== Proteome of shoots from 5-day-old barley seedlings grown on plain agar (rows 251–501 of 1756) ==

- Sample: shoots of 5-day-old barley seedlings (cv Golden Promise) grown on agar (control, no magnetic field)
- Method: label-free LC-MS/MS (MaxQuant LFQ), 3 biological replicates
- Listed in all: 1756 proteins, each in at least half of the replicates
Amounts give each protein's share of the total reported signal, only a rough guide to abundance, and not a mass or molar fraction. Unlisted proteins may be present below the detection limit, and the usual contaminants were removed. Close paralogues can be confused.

F2D1J8 (Succinate--CoA ligase): 840 ppm; A0A287ESH4 (Uncharacterized protein): 820 ppm; A0A287NGL9 (Uncharacterized protein): 820 ppm; A0A287R801 (Uncharacterized protein): 820 ppm; A0A287MWM8 (Uncharacterized protein): 810 ppm; A0A287JXM2 (Fructose-bisphosphate aldolase): 800 ppm; A0A287IXV3 (Elongation factor G, chloroplastic): 800 ppm; M0X1N3 (Phospholipase D): 800 ppm; A0A287F1X0 (Uncharacterized protein): 790 ppm; A0A287EYB0 (Uncharacterized protein): 790 ppm; A0A287UDA4 (Uncharacterized protein): 790 ppm; M0WI23 (Uncharacterized protein): 790 ppm; A0A287Q7A3 (Uncharacterized protein): 780 ppm, found in 2 of 3; A0A287R8M0 (Uncharacterized protein): 770 ppm; A0A287V9D1 (Uncharacterized protein): 770 ppm; F2CRJ2 (Predicted protein): 770 ppm; A0A287EWS1 (Importin subunit alpha): 770 ppm; A0A287LNI8 (Uncharacterized protein): 760 ppm.
A0A287RY05 (Uncharacterized protein): 760 ppm; LOC123403997 (Glycine cleavage system H protein): 760 ppm; M0VKS2 (Uncharacterized protein): 760 ppm; A0A287K7G2 (Uncharacterized protein): 750 ppm; M0YIZ9 (Uncharacterized protein): 750 ppm; F2DD69 (Phosphoribulokinase): 750 ppm; A0A287HT18 (Chlorophyll a-b binding protein, chloroplastic): 750 ppm; A0A287EXJ0 (Dihydrolipoyl dehydrogenase): 730 ppm; M0W8S8 (Uncharacterized protein): 730 ppm; F2D9Z5 (Predicted protein): 710 ppm; A0A287MB83 (Uncharacterized protein): 710 ppm; F2CQF7 (Predicted protein): 710 ppm; A0A287WF55 (Uncharacterized protein): 710 ppm; A0A287JJM0 (Uncharacterized protein): 710 ppm; A0A287V735 (Uncharacterized protein): 710 ppm; M0XRX1 (Uncharacterized protein): 710 ppm; A0A287MLU2 (Uncharacterized protein): 700 ppm; A0A287NA39 (Uncharacterized protein): 700 ppm.
A0A287U7I2 (Uncharacterized protein): 690 ppm; M0V315 (Uncharacterized protein): 690 ppm; A0A287KUJ5 (Uncharacterized protein): 690 ppm; M0VYX8 (Uncharacterized protein): 690 ppm; F2E1T0 (Large ribosomal subunit protein uL5c): 690 ppm; M0Z0Z6 (Uncharacterized protein): 690 ppm; A0A287UPG1 (Annexin): 670 ppm; F2CX32 (Pyruvate kinase): 670 ppm; M0X5Q3 (Uncharacterized protein): 670 ppm; A0A287FX66 (Uncharacterized protein): 670 ppm; F2D643 (Predicted protein): 670 ppm; M0YUL2 (Uncharacterized protein): 660 ppm; A0A287L8S5 (Uncharacterized protein): 660 ppm; A0A287X931 (Uncharacterized protein): 660 ppm; A0A287K7P8 (Cysteine synthase): 650 ppm; M0Y818 (Citrate synthase): 650 ppm; A0A287JHQ6 (Uncharacterized protein): 650 ppm; M0WNB1 (Uncharacterized protein): 650 ppm.
F2D6Z3 (Glucose-6-phosphate 1-dehydrogenase): 650 ppm; LOC123408968 (Protein CDI): 640 ppm; M0W2C4 (Uncharacterized protein): 640 ppm; M0V0J0 (Aspartate aminotransferase): 640 ppm; F2CT51 (Ribulose bisphosphate carboxylase small chain): 640 ppm; F2DED9 (Predicted protein): 640 ppm; M0XFE2 (Translocase of chloroplast): 640 ppm; A0A287F0N1 (Uncharacterized protein): 640 ppm; A0A287SCG7 (Beta-glucosidase): 640 ppm; A0A287GA50 (Phosphotransferase): 630 ppm; A0A287PG13 (Uncharacterized protein): 630 ppm; M0X0Z2 (T-complex protein 1 subunit eta): 620 ppm; A0A287T025 (Uncharacterized protein): 620 ppm; A0A287QAQ1 (NAD-dependent epimerase/dehydratase domain-containing protein): 620 ppm; F2DYJ0 (Proteasome subunit alpha type): 620 ppm; M0VNN5 (Uncharacterized protein): 610 ppm; M0XCF8 (Uncharacterized protein): 610 ppm; M0XWV3 (Uncharacterized protein): 610 ppm.
LOC123445656 (Predicted protein): 600 ppm; tub6 (Tubulin beta chain): 600 ppm; A0A287Y0G3 (Uncharacterized protein): 600 ppm; A0A287VDK5 (Ferredoxin--NADP reductase, chloroplastic): 600 ppm; A0A2R9J7Q3 (Uncharacterized protein): 590 ppm; F2CRB4 (Eukaryotic translation initiation factor 3 subunit I): 580 ppm; F2DFQ8 (40S ribosomal protein S3a): 580 ppm; A0A287RVV2 (Pyruvate dehydrogenase E1 component subunit beta): 580 ppm; F2D101 (Ribosomal protein L19): 580 ppm; F2DGP2 (Predicted protein): 580 ppm; F2CV88 (40S ribosomal protein S26): 580 ppm, found in 2 of 3; F2DAN8 (Chlorophyll a-b binding protein, chloroplastic): 580 ppm; A0A287L5I7 (Carbonic anhydrase): 580 ppm; A0A287M1N6 (Alpha-1,4 glucan phosphorylase): 570 ppm; F2CSX2 (60S ribosomal protein L18a): 570 ppm; A0A287FA86 (Coatomer subunit gamma): 570 ppm; F2CQG3 (Phospholipase A1): 570 ppm; LOC123403884 (Peroxiredoxin): 570 ppm.
F2D3Q4 (Predicted protein): 560 ppm; M0W5Z0 (Uncharacterized protein): 550 ppm; A0A287S239 (Proteasome subunit alpha type): 550 ppm; A0A287T758 (Uncharacterized protein): 550 ppm; F2E724 (Protein SGT1 homolog): 540 ppm; F2E7Y9 (Large ribosomal subunit protein uL18c): 540 ppm; A0A287I4H5 (Uncharacterized protein): 540 ppm; A0A287LHF7 (Uncharacterized protein): 540 ppm; A0A287EUU8 (Uncharacterized protein): 540 ppm; M0YN00 (Peptidylprolyl isomerase): 530 ppm; A0A287SM00 (Lysine--tRNA ligase): 530 ppm; A0A287P882 (Uncharacterized protein): 530 ppm; F2CRM6 (Predicted protein): 530 ppm; rpl14 (50S ribosomal protein L14, chloroplastic): 530 ppm; M0WV50 (Annexin): 520 ppm; A0A287ESQ2 (Alanine aminotransferase 2): 520 ppm; A0A287V7W1 (Uncharacterized protein): 520 ppm; F2CZI8 (Large ribosomal subunit protein uL6c): 520 ppm.
A0A287P9X6 (Uncharacterized protein): 520 ppm; A0A287V2I9 (Uncharacterized protein): 520 ppm; A0A287I770 (Uncharacterized protein): 520 ppm; F2CZ65 (Predicted protein): 510 ppm; A0A287TGY1 (Uncharacterized protein): 510 ppm; A0A287V6Y4 (Uncharacterized protein): 510 ppm; M0V098 (Apyrase): 510 ppm; A0A287HC63 (Uncharacterized protein): 510 ppm; A0A287UF89 (Glutathione peroxidase): 510 ppm; LOC123410642 (Predicted protein): 510 ppm; F2D827 (Predicted protein): 510 ppm; A0A287GUC8 (Nucleoside diphosphate kinase): 510 ppm; F2D1W8 (Delta24(25)-sterol reductase): 510 ppm; M0Z1R8 (Uncharacterized protein): 500 ppm; F2CS48 (Predicted protein): 500 ppm; A0A287P0D0 (Uncharacterized protein): 500 ppm; M0UKZ3 (Uncharacterized protein): 500 ppm; F2CXZ9 (Ribosomal protein S7): 500 ppm.
A0A287QBV4 (Pectinesterase): 500 ppm; F2CS01 (Eukaryotic translation initiation factor 3 subunit B): 500 ppm; A0A287HPN8 (Proteasome subunit alpha type): 490 ppm; F2CQR8 (Chlorophyll a-b binding protein, chloroplastic): 490 ppm; A0A287HJI7 (Phospho-2-dehydro-3-deoxyheptonate aldolase): 490 ppm; A0A287L8J4 (Pyruvate kinase): 490 ppm; A0A287PR10 (3-ketoacyl-CoA synthase): 490 ppm; M0Z6B5 (DUF642 domain-containing protein): 490 ppm; M0USS1 (Uncharacterized protein): 490 ppm; A0A287UZY2 (Uncharacterized protein): 490 ppm; A0A287GYR4 (Uncharacterized protein): 480 ppm; A0A287V521 (Uncharacterized protein): 480 ppm; A0A287Q8Y3 (Cysteine synthase): 480 ppm; A0A287HZQ9 (Malic enzyme): 480 ppm; M0V709 (Uncharacterized protein): 480 ppm; M0YJ76 (Uncharacterized protein): 470 ppm; F2DMV0 (Aminopeptidase): 470 ppm; M0XYI8 (Uncharacterized protein): 470 ppm.
F2CXK6 (acetyl-CoA C-acyltransferase): 470 ppm; A0A287QYS2 (Uncharacterized protein): 470 ppm; F2CU13 (Predicted protein): 470 ppm; F2CWQ6 (ATP synthase subunit gamma): 470 ppm; M0WJV7 (Uncharacterized protein): 470 ppm; A0A287EWL1 (Uncharacterized protein): 470 ppm; F2D2H6 (Alpha-glucosidase): 470 ppm; M0XTF9 (Uncharacterized protein): 470 ppm; M0Z6C2 (malate dehydrogenase): 460 ppm; F2CRB3 (Predicted protein): 460 ppm; LOC123405978 (Probable voltage-gated potassium channel subunit beta): 460 ppm; A0A287T697 (Acetyltransferase component of pyruvate dehydrogenase complex): 460 ppm; A0A287RU99 (Uncharacterized protein): 460 ppm; A0A287UZC3 (Eukaryotic translation initiation factor 3 subunit G): 460 ppm; F2DVI5 (aspartate--tRNA ligase): 460 ppm; M0VS36 (Eukaryotic translation initiation factor 3 subunit L): 460 ppm; A0A287E5H0 (Uncharacterized protein): 460 ppm; F2CQ08 (lactoylglutathione lyase): 460 ppm.
F2DUJ6 (Ubiquitin receptor RAD23): 450 ppm; A0A287SRZ2 (Dihydrolipoamide acetyltransferase component of pyruvate dehydrogenase complex): 450 ppm; A0A287GW56 (Pyruvate dehydrogenase E1 component subunit alpha): 450 ppm; A0A287LTT9 (Tubulin beta chain): 450 ppm, found in 2 of 3; M0UFA2 (60S ribosomal protein L18): 450 ppm; A0A287PYU0 (Uncharacterized protein): 450 ppm; 615K1.1 (Coatomer subunit alpha): 450 ppm; F2D135 (Predicted protein): 450 ppm; A0A287WYA4 (Uncharacterized protein): 450 ppm; M0Z065 (Uncharacterized protein): 440 ppm; A0A287TDV8 (Uncharacterized protein): 440 ppm; M0XYS5 (Coatomer subunit delta): 440 ppm; A0A287PCJ8 (V-type proton ATPase subunit a): 440 ppm; A0A287R3A1 (Clathrin heavy chain): 440 ppm; A0A287UX79 (Uncharacterized protein): 430 ppm; A0A287ISC6 (Uncharacterized protein): 430 ppm; A0A287NUK5 (Uncharacterized protein): 430 ppm; A0A287TN02 (Uncharacterized protein): 430 ppm.
A0A287HZF0 (Pyruvate kinase): 430 ppm; A0A287P8T1 (Uncharacterized protein): 420 ppm; A0A287ICA1 (Uncharacterized protein): 420 ppm; A0A287J8S5 (Aminomethyltransferase): 420 ppm; A0A287V560 (Uncharacterized protein): 420 ppm; F2CW75 (Predicted protein): 420 ppm; A0A287WS67 (Uncharacterized protein): 420 ppm; F2DUQ7 (pyridoxal 5'-phosphate synthase (glutamine hydrolyzing)): 410 ppm; F2CQH5 (UDP-glucose 6-dehydrogenase): 410 ppm; psaA (Photosystem I P700 chlorophyll a apoprotein A1): 410 ppm; A0A287JCK8 (Uncharacterized protein): 410 ppm; F2DA80 (S-adenosylmethionine synthase): 410 ppm; A0A287H5I6 (Uncharacterized protein): 410 ppm; A0A287Y1R0 (Catalase): 410 ppm; A0A287Q8N1 (Uncharacterized protein): 410 ppm; A0A287VZT5 (3-oxoacyl-[acyl-carrier-protein] synthase): 410 ppm; M0Z4F0 (Uncharacterized protein): 410 ppm; A0A287FZ34 (Guanosine nucleotide diphosphate dissociation inhibitor): 400 ppm.
M0YMY2 (UDP-glucose 6-dehydrogenase): 400 ppm; A0A287VYX4 (Uncharacterized protein): 400 ppm; A0A287KQT4 (Importin subunit alpha): 400 ppm; A0A287EVK3 (Uncharacterized protein): 400 ppm; M0VNM8 (Thiol protease aleurain): 400 ppm; A0A287UVR8 (Uncharacterized protein): 400 ppm; M0X3V0 (Beta-fructofuranosidase): 400 ppm; A0A287QRQ2 (Uncharacterized protein): 400 ppm; M0WVV5 (Uncharacterized protein): 400 ppm; A0A287IBX2 (Uncharacterized protein): 400 ppm; M0Y7A7 (Uncharacterized protein): 400 ppm; A0A287PRK3 (Uncharacterized protein): 400 ppm; A0A287NN26 (Alanine--tRNA ligase): 400 ppm; A0A287XW13 (Uncharacterized protein): 400 ppm; A0A287PSF7 (Uncharacterized protein): 400 ppm; A0A287U5M5 (Uncharacterized protein): 400 ppm; A0A287T4Z0 (Uncharacterized protein): 400 ppm; A0A287EJH0 (Glucose-6-phosphate isomerase): 400 ppm.
A0A287X7T1 (Uncharacterized protein): 390 ppm; A0A287KNC8 (Uncharacterized protein): 390 ppm; F2CU23 (Glyceraldehyde-3-phosphate dehydrogenase): 390 ppm; A0A287HDG4 (Uncharacterized protein): 390 ppm; A0A287RL17 (Uncharacterized protein): 390 ppm; M0X690 (T-complex protein 1 subunit gamma): 390 ppm; A0A287U3J5 (Isocitrate dehydrogenase): 390 ppm; A0A287SU56 (Uncharacterized protein): 390 ppm; A0A287UY56 (Uncharacterized protein): 380 ppm; F2CQ37 (V-type proton ATPase subunit H): 380 ppm; A0A287GN26 (Aspartic proteinase): 380 ppm; M0XZZ4 (Glutamate decarboxylase): 380 ppm; A0A287GWL8 (Laccase): 380 ppm; M0Y8M6 (Uncharacterized protein): 380 ppm; LOC123397171 (Dirigent protein): 380 ppm; A0A287RGN1 (Uncharacterized protein): 380 ppm; A0A287JMX7 (Uncharacterized protein): 380 ppm; A0A287NT27 (Uncharacterized protein): 380 ppm.
M0XXL9 (Pyruvate kinase): 380 ppm; A0A287WPK6 (Uncharacterized protein): 380 ppm; A0A287GTZ8 (Uncharacterized protein): 370 ppm; LOC123402334 (Predicted protein): 370 ppm; A0A287G0K8 (Uncharacterized protein): 370 ppm; A0A287Q4H7 (Uncharacterized protein): 370 ppm; A0A287U0T7 (Uncharacterized protein): 370 ppm; A0A287MTU5 (Pectin acetylesterase): 370 ppm; A0A287ILZ1 (Uncharacterized protein): 370 ppm; F2CSW4 (Proteasome subunit alpha type): 370 ppm; F2E1V9 (Predicted protein): 370 ppm; F2DC47 (Glutamate decarboxylase): 370 ppm; F2ELK4 (GrpE protein homolog): 370 ppm; M0V3W4 (NAD-dependent epimerase/dehydratase domain-containing protein): 370 ppm; F2DIZ2 (Oxygen-dependent coproporphyrinogen-III oxidase, chloroplastic): 360 ppm; F2D6E9 (Predicted protein): 360 ppm; A0A287JMU8 (NADPH-protochlorophyllide oxidoreductase): 360 ppm.